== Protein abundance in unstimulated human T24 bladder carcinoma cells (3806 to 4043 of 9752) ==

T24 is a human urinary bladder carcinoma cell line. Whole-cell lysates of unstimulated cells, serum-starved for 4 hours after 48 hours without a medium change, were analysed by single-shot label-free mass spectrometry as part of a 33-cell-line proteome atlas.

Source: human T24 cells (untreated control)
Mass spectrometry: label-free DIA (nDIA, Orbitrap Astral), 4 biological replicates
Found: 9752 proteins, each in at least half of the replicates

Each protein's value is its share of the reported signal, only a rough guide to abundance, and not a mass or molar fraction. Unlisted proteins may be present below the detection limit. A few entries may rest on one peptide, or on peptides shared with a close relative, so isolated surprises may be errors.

SMG1 Serine/threonine-protein kinase SMG1  33 ppm
EHHADH Peroxisomal bifunctional enzyme  33 ppm
APOBEC3B DNA dC->dU-editing enzyme APOBEC-3B  33 ppm
ZFP91 E3 ubiquitin-protein ligase ZFP91  33 ppm
PLXNA1 Plexin-A1  33 ppm
LDLRAP1 Low density lipoprotein receptor adapter protein 1  33 ppm
GFPT2 Glutamine--fructose-6-phosphate aminotransferase [isomerizing] 2  33 ppm
MRPS11 Small ribosomal subunit protein uS11m  33 ppm
DIP2A Disco-interacting protein 2 homolog A  33 ppm
CNPY3 Protein canopy homolog 3  33 ppm
GABARAPL2 Gamma-aminobutyric acid receptor-associated protein-like 2  33 ppm
PRMT3 Protein arginine N-methyltransferase 3  33 ppm
NFIC Nuclear factor 1 C-type  33 ppm
NCAPG2 Condensin-2 complex subunit G2  33 ppm
ZNF609 Zinc finger protein 609  33 ppm
BDH1 D-beta-hydroxybutyrate dehydrogenase, mitochondrial  33 ppm
SCAF8 SR-related and CTD-associated factor 8  33 ppm
URM1 Ubiquitin-related modifier 1  33 ppm
XPO6 Exportin-6  33 ppm
TMEM87A Transmembrane protein 87A  33 ppm
FOCAD Focadhesin  33 ppm
IRAK1 Interleukin-1 receptor-associated kinase 1  33 ppm
SLC33A1 Acetyl-coenzyme A transporter 1  33 ppm
STARD7 StAR-related lipid transfer protein 7, mitochondrial  33 ppm
DGCR8 Microprocessor complex subunit DGCR8  33 ppm
PPFIA1 Liprin-alpha-1  33 ppm
TBC1D9B TBC1 domain family member 9B  33 ppm
RIDA 2-iminobutanoate/2-iminopropanoate deaminase  33 ppm
METTL1 tRNA (guanine-N(7)-)-methyltransferase  33 ppm
GOLIM4 Golgi integral membrane protein 4  33 ppm
ELP6 Elongator complex protein 6  33 ppm
ATG5 Autophagy protein 5  33 ppm
RAB9A Ras-related protein Rab-9A  33 ppm
MGLL Monoglyceride lipase  33 ppm
WFS1 Wolframin  33 ppm
MGMT Methylated-DNA--protein-cysteine methyltransferase  33 ppm
LAMTOR4 Ragulator complex protein LAMTOR4  33 ppm
NUDT9 ADP-ribose pyrophosphatase, mitochondrial  33 ppm
NAT14 Probable N-acetyltransferase 14  33 ppm
YTHDF1 YTH domain-containing family protein 1  33 ppm
PPIG Peptidyl-prolyl cis-trans isomerase G  33 ppm
PTPRA Receptor-type tyrosine-protein phosphatase alpha  33 ppm
BUD13 BUD13 homolog  33 ppm
PM20D2 Xaa-Arg dipeptidase  33 ppm
SP100 Nuclear autoantigen Sp-100  33 ppm
STK4 Serine/threonine-protein kinase 4  33 ppm
STX10 Syntaxin-10  33 ppm
ANO6 Anoctamin-6  33 ppm
WBP2 WW domain-binding protein 2  33 ppm
LRRC8A Volume-regulated anion channel subunit LRRC8A  33 ppm
COX15 Heme A synthase COX15  33 ppm
CHST14 Carbohydrate sulfotransferase 14  33 ppm
MOCS2 Molybdopterin synthase catalytic subunit  33 ppm
XIAP E3 ubiquitin-protein ligase XIAP  33 ppm
ALG9 Alpha-1,2-mannosyltransferase ALG9  33 ppm
TAP2 Antigen peptide transporter 2  33 ppm
DIAPH2 Protein diaphanous homolog 2  33 ppm
MAGOH Protein mago nashi homolog  33 ppm
HECTD3 E3 ubiquitin-protein ligase HECTD3  33 ppm
SMAP1 Stromal membrane-associated protein 1  33 ppm
AKAP13 A-kinase anchor protein 13  33 ppm
DLGAP4 Disks large-associated protein 4  33 ppm
CDC40 Pre-mRNA-processing factor 17  33 ppm
IRF3 Interferon regulatory factor 3  33 ppm
FHIP2A FHF complex subunit HOOK interacting protein 2A  33 ppm
UQCC1 Ubiquinol-cytochrome c reductase complex assembly factor 1  33 ppm
UTP14C U3 small nucleolar RNA-associated protein 14 homolog C  33 ppm
MAP3K9 Mitogen-activated protein kinase kinase kinase 9  33 ppm
THBS1 Thrombospondin-1  33 ppm
CASP7 Caspase-7  33 ppm
SUPV3L1 ATP-dependent RNA helicase SUPV3L1, mitochondrial  33 ppm
AAR2 Protein AAR2 homolog  33 ppm
LYPD1 Ly6/PLAUR domain-containing protein 1  32 ppm
LGALS8 Galectin-8  32 ppm
TDP1 Tyrosyl-DNA phosphodiesterase 1  32 ppm
SLF1 SMC5-SMC6 complex localization factor protein 1  32 ppm
TASOR Protein TASOR  32 ppm
DMAP1 DNA methyltransferase 1-associated protein 1  32 ppm
CAVIN2 Caveolae-associated protein 2  32 ppm
INTS1 Integrator complex subunit 1  32 ppm
MT-ND5 NADH-ubiquinone oxidoreductase chain 5  32 ppm
SMYD3 Histone-lysine N-methyltransferase SMYD3  32 ppm
GPR107 Protein GPR107  32 ppm
STX16 Syntaxin-16  32 ppm
DTX3L E3 ubiquitin-protein ligase DTX3L  32 ppm
DNAJC19 Mitochondrial import inner membrane translocase subunit TIM14  32 ppm
PHF2 Lysine-specific demethylase PHF2  32 ppm
NDE1 Nuclear distribution protein nudE homolog 1  32 ppm
ASH2L Set1/Ash2 histone methyltransferase complex subunit ASH2  32 ppm
IFT27 Intraflagellar transport protein 27 homolog  32 ppm
ALG3 Dol-P-Man:Man(5)GlcNAc(2)-PP-Dol alpha-1,3-mannosyltransferase  32 ppm
TOM1L2 TOM1-like protein 2  32 ppm
TOR1A Torsin-1A  32 ppm
RABL3 Rab-like protein 3  32 ppm
MGAT1 Alpha-1,3-mannosyl-glycoprotein 2-beta-N-acetylglucosaminyltransferase  32 ppm
DENND10P1 Putative DENN domain-containing protein 10 B  32 ppm
CDK5 Cyclin-dependent kinase 5  32 ppm
MZT1 Mitotic-spindle organizing protein 1  32 ppm
SLC9A2 Sodium/hydrogen exchanger 2  32 ppm
ATG16L1 Autophagy-related protein 16-1  32 ppm
PHLDB1 Pleckstrin homology-like domain family B member 1  32 ppm
ITPR2 Inositol 1,4,5-trisphosphate-gated calcium channel ITPR2  32 ppm
CPSF4 Cleavage and polyadenylation specificity factor subunit 4  32 ppm
MAK16 Protein MAK16 homolog  32 ppm
DPYD Dihydropyrimidine dehydrogenase [NADP(+)]  32 ppm
APPL2 DCC-interacting protein 13-beta  32 ppm
WRNIP1 ATPase WRNIP1  32 ppm
TMED8 Protein TMED8  32 ppm
RANBP6 Ran-binding protein 6  32 ppm
XPO4 Exportin-4  32 ppm
PPIP5K2 Inositol hexakisphosphate and diphosphoinositol-pentakisphosphate kinase 2  32 ppm
SIPA1L1 Signal-induced proliferation-associated 1-like protein 1  32 ppm
NT5C 5'(3')-deoxyribonucleotidase, cytosolic type  32 ppm
LIMD1 LIM domain-containing protein 1  32 ppm
ITPRIP Inositol 1,4,5-trisphosphate receptor-interacting protein  32 ppm
NIPSNAP3B Protein NipSnap homolog 3B  32 ppm
CYRIA CYFIP-related Rac1 interactor A  32 ppm
MMP24 Matrix metalloproteinase-24  32 ppm
DESI1 Desumoylating isopeptidase 1  32 ppm
REPS1 RalBP1-associated Eps domain-containing protein 1  32 ppm
TMEM106B Transmembrane protein 106B  32 ppm
PKP3 Plakophilin-3  32 ppm
COX20 Cytochrome c oxidase assembly protein COX20, mitochondrial  32 ppm
GK Glycerol kinase  32 ppm
UBE2L6 Ubiquitin/ISG15-conjugating enzyme E2 L6  32 ppm
LLGL1 Lethal(2) giant larvae protein homolog 1  32 ppm
PDE6D Retinal rod rhodopsin-sensitive cGMP 3',5'-cyclic phosphodiesterase subunit delta  32 ppm
ARFGAP3 ADP-ribosylation factor GTPase-activating protein 3  32 ppm
PPP1R11 E3 ubiquitin-protein ligase PPP1R11  32 ppm
USE1 Vesicle transport protein USE1  32 ppm
MET Hepatocyte growth factor receptor  32 ppm
PLP2 Proteolipid protein 2  32 ppm
MED30 Mediator of RNA polymerase II transcription subunit 30  32 ppm
TMBIM6 Bax inhibitor 1  32 ppm
COG2 Conserved oligomeric Golgi complex subunit 2  32 ppm
ARGLU1 Arginine and glutamate-rich protein 1  32 ppm
HS2ST1 Heparan sulfate 2-O-sulfotransferase 1  32 ppm
EIF4E2 Eukaryotic translation initiation factor 4E type 2  32 ppm
DGKA Diacylglycerol kinase alpha  31 ppm
TRAF2 TNF receptor-associated factor 2  31 ppm
MOSPD2 Motile sperm domain-containing protein 2  31 ppm
DPH5 Diphthine methyl ester synthase  31 ppm
C1orf122 Uncharacterized protein C1orf122  31 ppm
MTPAP Poly(A) RNA polymerase, mitochondrial  31 ppm
CTTNBP2NL CTTNBP2 N-terminal-like protein  31 ppm
MAPK8 Mitogen-activated protein kinase 8  31 ppm
FRYL Protein furry homolog-like  31 ppm
HOMER3 Homer protein homolog 3  31 ppm
CENPS Centromere protein S  31 ppm
PLAT Tissue-type plasminogen activator  31 ppm
RMND1 Required for meiotic nuclear division protein 1 homolog  31 ppm
NT5C3B 7-methylguanosine phosphate-specific 5'-nucleotidase  31 ppm
ZNF140 Zinc finger protein 140  31 ppm
BRCC3 Lys-63-specific deubiquitinase BRCC36  31 ppm
AURKAIP1 Small ribosomal subunit protein mS38  31 ppm
PRRC2B Protein PRRC2B  31 ppm
RABEPK Rab9 effector protein with kelch motifs  31 ppm
CDC42SE2 CDC42 small effector protein 2  31 ppm
COMMD5 COMM domain-containing protein 5  31 ppm
GNG10 Guanine nucleotide-binding protein G(I)/G(S)/G(O) subunit gamma-10  31 ppm
CCDC9 Coiled-coil domain-containing protein 9  31 ppm
NBAS NBAS subunit of NRZ tethering complex  31 ppm
WASH6P WAS protein family homolog 6  31 ppm
MTCL1 Microtubule cross-linking factor 1  31 ppm
RBM15B Putative RNA-binding protein 15B  31 ppm
POLR2K DNA-directed RNA polymerases I, II, and III subunit RPABC4  31 ppm
COG4 Conserved oligomeric Golgi complex subunit 4  31 ppm
RNASEH2B Ribonuclease H2 subunit B  31 ppm
PHACTR4 Phosphatase and actin regulator 4  31 ppm
C17orf75 Protein Njmu-R1  31 ppm
PPP2R5A Serine/threonine-protein phosphatase 2A 56 kDa regulatory subunit alpha isoform  31 ppm
WDR45B WD repeat domain phosphoinositide-interacting protein 3  31 ppm
LGMN Legumain  31 ppm
TMEM209 Transmembrane protein 209  31 ppm
BTAF1 TATA-binding protein-associated factor 172  31 ppm
TXNIP Thioredoxin-interacting protein  31 ppm
SIGMAR1 Sigma non-opioid intracellular receptor 1  31 ppm
ERBB4 Receptor tyrosine-protein kinase erbB-4  31 ppm
TRAF6 TNF receptor-associated factor 6  31 ppm
MICALL1 MICAL-like protein 1  31 ppm
CELF2 CUGBP Elav-like family member 2  31 ppm
ELOA Elongin-A  31 ppm
WIZ Protein Wiz  31 ppm
ARID1B AT-rich interactive domain-containing protein 1B  31 ppm
FECH Ferrochelatase, mitochondrial  31 ppm
CTH Cystathionine gamma-lyase  31 ppm
NOL6 Nucleolar protein 6  31 ppm
UBAP2 Ubiquitin-associated protein 2  31 ppm
RUSF1 RUS family member 1  31 ppm
FNDC3A Fibronectin type-III domain-containing protein 3A  31 ppm
C11orf98 Uncharacterized protein C11orf98  31 ppm
POLR1B DNA-directed RNA polymerase I subunit RPA2  31 ppm
RNF214 RING finger protein 214  31 ppm
TIMP3 Metalloproteinase inhibitor 3  31 ppm
RXRB Retinoic acid receptor RXR-beta  31 ppm
MSTO1 Protein misato homolog 1  31 ppm
COMMD3 COMM domain-containing protein 3  31 ppm
TCIRG1 V-type proton ATPase 116 kDa subunit a 3  31 ppm
RAB12 Ras-related protein Rab-12  31 ppm
TM9SF1 Transmembrane 9 superfamily member 1  31 ppm
IL1A Interleukin-1 alpha  31 ppm
NOL10 Nucleolar protein 10  31 ppm
FABP4 Fatty acid-binding protein, adipocyte  31 ppm
ACACB Acetyl-CoA carboxylase 2  31 ppm
ACSS2 Acetyl-coenzyme A synthetase, cytoplasmic  31 ppm
THADA tRNA (32-2'-O)-methyltransferase regulator THADA  31 ppm
AGPAT5 1-acyl-sn-glycerol-3-phosphate acyltransferase epsilon  31 ppm
PPOX Protoporphyrinogen oxidase  31 ppm
LDAH Lipid droplet-associated hydrolase  31 ppm
PACSIN3 Protein kinase C and casein kinase substrate in neurons protein 3  31 ppm
CNOT11 CCR4-NOT transcription complex subunit 11  31 ppm
SLC12A5 Solute carrier family 12 member 5  31 ppm
ZC3H7A Zinc finger CCCH domain-containing protein 7A  31 ppm
SEC14L2 SEC14-like protein 2  31 ppm
POLR3A DNA-directed RNA polymerase III subunit RPC1  31 ppm
DCLK3 Serine/threonine-protein kinase DCLK3  30 ppm
CDCA8 Borealin  30 ppm
MRPS33 Small ribosomal subunit protein mS33  30 ppm
NDUFS4 NADH dehydrogenase [ubiquinone] iron-sulfur protein 4, mitochondrial  30 ppm
CDK4 Cyclin-dependent kinase 4  30 ppm
BRD1 Bromodomain-containing protein 1  30 ppm
MEAF6 Chromatin modification-related protein MEAF6  30 ppm
IAH1 Isoamyl acetate-hydrolyzing esterase 1 homolog  30 ppm
HLTF Helicase-like transcription factor  30 ppm
WASHC4 WASH complex subunit 4  30 ppm
RPF1 Ribosome production factor 1  30 ppm
WLS Protein wntless homolog  30 ppm
NMI N-myc-interactor  30 ppm
NDUFA1 NADH dehydrogenase [ubiquinone] 1 alpha subcomplex subunit 1  30 ppm
HERC1 Probable E3 ubiquitin-protein ligase HERC1  30 ppm
MIER1 Mesoderm induction early response protein 1  30 ppm
ANKLE2 Ankyrin repeat and LEM domain-containing protein 2  30 ppm
HDAC7 Histone deacetylase 7  30 ppm
INTS5 Integrator complex subunit 5  30 ppm
GOLGA4 Golgin subfamily A member 4  30 ppm
MAPKAPK2 MAP kinase-activated protein kinase 2  30 ppm
SYNJ2 Synaptojanin-2  30 ppm
MPHOSPH10 U3 small nucleolar ribonucleoprotein protein MPP10  30 ppm